# ETF1 – Eukaryotic peptide chain release factor subunit 1, Macaca fascicularis

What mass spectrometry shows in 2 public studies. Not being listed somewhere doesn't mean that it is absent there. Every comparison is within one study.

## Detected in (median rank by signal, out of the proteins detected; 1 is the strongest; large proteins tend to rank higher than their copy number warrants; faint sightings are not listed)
- liver — #1100 of 4300 (1 study)
- spinal cord — #1900 of 5200 (1 study)
- cerebral cortex — #2200 of 5300 (1 study)